== POU2F1 – POU domain, class 2, transcription factor 1, Sus scrofa [Q29076] ==

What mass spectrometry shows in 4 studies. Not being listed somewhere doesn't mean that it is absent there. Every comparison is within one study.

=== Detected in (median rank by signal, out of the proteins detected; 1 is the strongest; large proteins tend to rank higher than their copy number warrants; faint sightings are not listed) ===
  ileum [rank 1300 of 3300 (1 study)]
  pancreatic ductal organoids [rank 3400 of 8300 (1 study)]
  duodenum [rank 2300 of 3500 (1 study)]
  pancreas [rank 3500 of 6500 (2 studies, 3200 to 3900)]